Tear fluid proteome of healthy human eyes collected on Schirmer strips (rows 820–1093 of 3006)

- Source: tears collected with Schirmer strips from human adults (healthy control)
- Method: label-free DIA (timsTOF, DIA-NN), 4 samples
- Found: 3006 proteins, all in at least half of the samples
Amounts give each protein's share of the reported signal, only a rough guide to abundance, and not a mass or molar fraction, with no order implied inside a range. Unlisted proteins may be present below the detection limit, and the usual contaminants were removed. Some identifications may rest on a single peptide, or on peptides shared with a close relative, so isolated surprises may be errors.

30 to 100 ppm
- AARS1 Alanine--tRNA ligase, cytoplasmic
- ABI1 Abl interactor 1
- ACP3 Prostatic acid phosphatase
- ACTR1A Alpha-centractin
- ADGRG6 Adhesion G-protein coupled receptor G6
- AGA N(4)-(beta-N-acetylglucosaminyl)-L-asparaginase
- AHCYL2 Adenosylhomocysteinase 3
- ANP32B Acidic leucine-rich nuclear phosphoprotein 32 family member B
- ANPEP Aminopeptidase N
- AP1G1 AP-1 complex subunit gamma-1
- AP1M2 AP-1 complex subunit mu-2
- AP2S1 AP-2 complex subunit sigma
- APOC1 Apolipoprotein C-I
- APOC3 Apolipoprotein C-III
- ARCN1 Coatomer subunit delta
- ARF6 ADP-ribosylation factor 6
- ARPC5L Actin-related protein 2/3 complex subunit 5-like protein
- ARPIN Arpin
- ATP1A1 Sodium/potassium-transporting ATPase subunit alpha-1
- ATP1B1 Sodium/potassium-transporting ATPase subunit beta-1
- ATP2A2 Sarcoplasmic/endoplasmic reticulum calcium ATPase 2
- ATP5F1A ATP synthase F(1) complex subunit alpha, mitochondrial
- ATP6AP1 V-type proton ATPase subunit S1
- ATP6AP2 Renin receptor
- ATP6V1D V-type proton ATPase subunit D
- BAG1 BAG family molecular chaperone regulator 1
- BCAS1 Breast carcinoma-amplified sequence 1
- BDH2 Dehydrogenase/reductase SDR family member 6
- BZW1 eIF5-mimic protein 2
- C11orf54 Ester hydrolase C11orf54
- C1QA Complement C1q subcomponent subunit A
- C1QB Complement C1q subcomponent subunit B
- C1QTNF1 Complement C1q tumor necrosis factor-related protein 1
- C1RL Complement C1r subcomponent-like protein
- C1S Complement C1s subcomponent
- C2 Complement C2
- C5 Complement C5
- C7 Complement component C7
- C8A Complement component C8 alpha chain
- C8G Complement component C8 gamma chain
- CA13 Carbonic anhydrase 13
- CARHSP1 Calcium-regulated heat-stable protein 1
- CASP1 Caspase-1
- CBR3 Carbonyl reductase [NADPH] 3
- CCIN Calicin
- CCNB1IP1 E3 ubiquitin-protein ligase CCNB1IP1
- CCT6B T-complex protein 1 subunit zeta-2
- CDC37 Hsp90 co-chaperone Cdc37
- CEACAM6 Cell adhesion molecule CEACAM6
- CHMP1B Charged multivesicular body protein 1b
- CIRBP Cold-inducible RNA-binding protein
- CLDN3 Claudin-3
- CLIC6 Chloride intracellular channel protein 6
- CLINT1 Clathrin interactor 1
- CLN5 Bis(monoacylglycero)phosphate synthase CLN5
- CLNS1A Methylosome subunit pICln
- COASY Bifunctional coenzyme A synthase
- COL25A1 Collagen alpha-1(XXV) chain
- COL6A1 Collagen alpha-1(VI) chain
- COPA Coatomer subunit alpha
- COPB1 Coatomer subunit beta
- COPB2 Coatomer subunit beta'
- CPA4 Carboxypeptidase A4
- CPD Carboxypeptidase D
- CPNE1 Copine-1
- CPQ Carboxypeptidase Q
- CREG1 Protein CREG1
- CRIP2 Cysteine-rich protein 2
- CRNN Cornulin
- CSRP1 Cysteine and glycine-rich protein 1
- CTSV Cathepsin L2
- CUL3 Cullin-3
- CYB5R3 NADH-cytochrome b5 reductase 3
- CYBB NADPH oxidase 2
- CYRIB CYFIP-related Rac1 interactor B
- DARS1 Aspartate--tRNA ligase, cytoplasmic
- DCTN2 Dynactin subunit 2
- DDAH2 Putative hydrolase DDAH2
- DNAJB12 DnaJ homolog subfamily B member 12
- DNASE2 Deoxyribonuclease-2-alpha
- DNPH1 5-hydroxymethyl-dUMP N-hydrolase
- DPP7 Dipeptidyl peptidase 2
- DPYD Dihydropyrimidine dehydrogenase [NADP(+)]
- DYNLL1 Dynein light chain 1, cytoplasmic
- DZIP1 Cilium assembly protein DZIP1
- ECHDC1 Ethylmalonyl-CoA decarboxylase
- EFEMP1 EGF-containing fibulin-like extracellular matrix protein 1
- EIF2S3 Eukaryotic translation initiation factor 2 subunit 3
- EIF3F Eukaryotic translation initiation factor 3 subunit F
- EIF3G Eukaryotic translation initiation factor 3 subunit G
- EIF3H Eukaryotic translation initiation factor 3 subunit H
- EIF4A2 Eukaryotic initiation factor 4A-II
- EIF4E Eukaryotic translation initiation factor 4E
- EIF4H Eukaryotic translation initiation factor 4H
- ELANE Neutrophil elastase
- EPB41L1 Band 4.1-like protein 1
- EPS8L2 Epidermal growth factor receptor kinase substrate 8-like protein 2
- ERAP1 Endoplasmic reticulum aminopeptidase 1
- ETF1 Eukaryotic peptide chain release factor subunit 1
- EVPL Envoplakin
- F12 Coagulation factor XII
- FBLN1 Fibulin-1
- FKBP3 Peptidyl-prolyl cis-trans isomerase FKBP3
- FKBP4 Peptidyl-prolyl cis-trans isomerase FKBP4
- FLNB Filamin-B
- GALK1 Galactokinase
- GALNT5 Polypeptide N-acetylgalactosaminyltransferase 5
- GART Trifunctional purine biosynthetic protein adenosine-3
- GBE1 1,4-alpha-glucan-branching enzyme
- GBP2 Guanylate-binding protein 2
- GCHFR GTP cyclohydrolase 1 feedback regulatory protein
- GMPPA Mannose-1-phosphate guanylyltransferase regulatory subunit alpha
- GPX4 Phospholipid hydroperoxide glutathione peroxidase GPX4
- GSDMB Gasdermin-B
- GSPT1 Eukaryotic peptide chain release factor GTP-binding subunit ERF3A
- GSTT1 Glutathione S-transferase theta-1
- GSTZ1 Maleylacetoacetate isomerase
- H3-7 Histone H3-7
- HGS Hepatocyte growth factor-regulated tyrosine kinase substrate
- HLA-A HLA class I histocompatibility antigen, A alpha chain
- HMGB1 High mobility group protein B1
- HNRNPA3 Heterogeneous nuclear ribonucleoprotein A3
- IGHV1-69D Immunoglobulin heavy variable 1-69D
- IGHV2-5 Immunoglobulin heavy variable 2-5
- IGKV1-37 Probable non-functional immunoglobulinn kappa variable 1-37
- IGLV1-36 Immunoglobulin lambda variable 1-36
- IGLV2-33 Probable non-functional immunoglobulin lambda variable 2-33
- IL19 Interleukin-19
- IST1 IST1 homolog
- KLHL14 Kelch-like protein 14
- KRAS GTPase KRas
- LAMP2 Lysosome-associated membrane glycoprotein 2
- LCP1 Plastin-2
- LFNG Beta-1,3-N-acetylglucosaminyltransferase lunatic fringe
- LGALS7 Galectin-7
- LGALSL Galectin-related protein
- LIPH Lipase member H
- LMAN1 Protein ERGIC-53
- LMLN Leishmanolysin-like peptidase
- LSAMP Limbic system-associated membrane protein
- LUM Lumican
- LYN Tyrosine-protein kinase Lyn
- LYPLA2 Acyl-protein thioesterase 2
- MAN2A1 Alpha-mannosidase 2
- MANBA Beta-mannosidase
- MAP2K2 Dual specificity mitogen-activated protein kinase kinase 2
- MAP3K3 Mitogen-activated protein kinase kinase kinase 3
- MAT2A S-adenosylmethionine synthase isoform type-2
- MCFD2 Multiple coagulation factor deficiency protein 2
- MELTF Melanotransferrin
- MMP7 Matrilysin
- MPO Myeloperoxidase
- MUC5AC Mucin-5AC
- MUC7 Mucin-7
- MVB12A Multivesicular body subunit 12A
- MYDGF Myeloid-derived growth factor
- MYLK2 Myosin light chain kinase 2, skeletal/cardiac muscle
- NAP1L1 Nucleosome assembly protein 1-like 1
- NAP1L4 Nucleosome assembly protein 1-like 4
- NAPA Alpha-soluble NSF attachment protein
- NEU1 Sialidase-1
- NIT1 Deaminated glutathione amidase
- NME3 Nucleoside diphosphate kinase 3
- NT5C 5'(3')-deoxyribonucleotidase, cytosolic type
- ODAD4 Outer dynein arm-docking complex subunit 4
- OS9 Protein OS-9
- OXSR1 Serine/threonine-protein kinase OSR1
- P0DOX6 Immunoglobulin mu heavy chain
- P0DOX8 Immunoglobulin lambda-1 light chain
- PABPC1 Polyadenylate-binding protein 1
- PAICS Bifunctional phosphoribosylaminoimidazole carboxylase/phosphoribosylaminoimidazole succinocarboxamide synthetase
- PAK2 Serine/threonine-protein kinase PAK 2
- PDGFC Platelet-derived growth factor C
- PFKP ATP-dependent 6-phosphofructokinase, platelet type
- PFN2 Profilin-2
- PGM3 Phosphoacetylglucosamine mutase
- PHPT1 14 kDa phosphohistidine phosphatase
- PI3 Elafin
- PITPNA Phosphatidylinositol transfer protein alpha isoform
- PLEKHF1 Pleckstrin homology domain-containing family F member 1
- PNP Purine nucleoside phosphorylase
- PON1 Serum paraoxonase/arylesterase 1
- PPP2R2A Serine/threonine-protein phosphatase 2A 55 kDa regulatory subunit B alpha isoform
- PPP2R2B Serine/threonine-protein phosphatase 2A 55 kDa regulatory subunit B beta isoform
- PPT1 Palmitoyl-protein thioesterase 1
- PRAM1 PML-RARA-regulated adapter molecule 1
- PRPS2 Ribose-phosphate pyrophosphokinase 2
- PSMB6 Proteasome subunit beta type-6
- PSMC2 26S proteasome regulatory subunit 7
- PSMC3 26S proteasome regulatory subunit 6A
- PSMC5 26S proteasome regulatory subunit 8
- PSMC6 26S proteasome regulatory subunit 10B
- PSMD11 26S proteasome non-ATPase regulatory subunit 11
- PSMD12 26S proteasome non-ATPase regulatory subunit 12
- PSMD2 26S proteasome non-ATPase regulatory subunit 2
- PSMD3 26S proteasome non-ATPase regulatory subunit 3
- PSMD5 26S proteasome non-ATPase regulatory subunit 5
- PSME4 Proteasome activator complex subunit 4
- PSMF1 Proteasome inhibitor PI31 subunit
- PTBP1 Polypyrimidine tract-binding protein 1
- PTPRF Receptor-type tyrosine-protein phosphatase F
- PTRHD1 Putative peptidyl-tRNA hydrolase PTRHD1
- RAB10 Ras-related protein Rab-10
- RAB14 Ras-related protein Rab-14
- RAB18 Ras-related protein Rab-18
- RAB25 Ras-related protein Rab-25
- RAD23A UV excision repair protein RAD23 homolog A
- RANBP1 Ran-specific GTPase-activating protein
- RARS1 Arginine--tRNA ligase, cytoplasmic
- RPL11 Large ribosomal subunit protein uL5
- RPL13A Large ribosomal subunit protein uL13
- RPL14 Large ribosomal subunit protein eL14
- RPL15 Large ribosomal subunit protein eL15
- RPL17 Large ribosomal subunit protein uL22
- RPL19 Large ribosomal subunit protein eL19
- RPL26 Large ribosomal subunit protein uL24
- RPL35A Large ribosomal subunit protein eL33
- RPL36 Large ribosomal subunit protein eL36
- RPL8 Large ribosomal subunit protein uL2
- RPS12 Small ribosomal subunit protein eS12
- RPS19 Small ribosomal subunit protein eS19
- RPS21 Small ribosomal subunit protein eS21
- RPS23 Small ribosomal subunit protein uS12
- RPS26 Small ribosomal subunit protein eS26
- RPS27 Small ribosomal subunit protein eS27
- SAMHD1 Deoxynucleoside triphosphate triphosphohydrolase SAMHD1
- SARG Specifically androgen-regulated gene protein
- SCGB1D2 Secretoglobin family 1D member 2
- SCRN1 Secernin-1
- SCRN2 Secernin-2
- SDC4 Syndecan-4
- SEPTIN2 Septin-2
- SEPTIN7 Septin-7
- SERPINB7 Serpin B7
- SERPINB8 Serpin B8
- SHTN1 Shootin-1
- SKP1 S-phase kinase-associated protein 1
- SLC38A10 Solute carrier family 38 member 10
- SPTAN1 Spectrin alpha chain, non-erythrocytic 1
- ST3GAL1 CMP-N-acetylneuraminate-beta-galactosamide-alpha-2,3-sialyltransferase 1
- ST6GAL1 Beta-galactoside alpha-2,6-sialyltransferase 1
- STAU1 Double-stranded RNA-binding protein Staufen homolog 1
- STK24 Serine/threonine-protein kinase 24
- SULT2B1 Sulfotransferase 2B1
- TES Testin
- TGFBI Transforming growth factor-beta-induced protein ig-h3
- THBS1 Thrombospondin-1
- TJP2 Tight junction protein 2
- TKFC Triokinase/FMN cyclase
- TMOD3 Tropomodulin-3
- TNFSF10 Tumor necrosis factor ligand superfamily member 10
- TPD52L2 Tumor protein D54
- TSG101 Tumor susceptibility gene 101 protein
- TSN Translin
- TTLL12 Tubulin--tyrosine ligase-like protein 12
- TUT4 Terminal uridylyltransferase 4
- TXNRD1 Thioredoxin reductase 1, cytoplasmic
- UBA7 Ubiquitin-like modifier-activating enzyme 7
- UBE2L3 Ubiquitin-conjugating enzyme E2 L3
- UFC1 Ubiquitin-fold modifier-conjugating enzyme 1
- UPK3BL1 Uroplakin-3b-like protein 1
- URM1 Ubiquitin-related modifier 1
- UXS1 UDP-glucuronic acid decarboxylase 1
- VIM Vimentin
- VPS25 Vacuolar protein-sorting-associated protein 25
- VPS26A Vacuolar protein sorting-associated protein 26A
- VTA1 Vacuolar protein sorting-associated protein VTA1 homolog
- VWA1 von Willebrand factor A domain-containing protein 1
- WBP2 WW domain-binding protein 2
- WFDC12 WAP four-disulfide core domain protein 12
- WFDC2 WAP four-disulfide core domain protein 2
- YARS1 Tyrosine--tRNA ligase, cytoplasmic
- ZFHX2 Zinc finger homeobox protein 2
- ZNF185 Zinc finger protein 185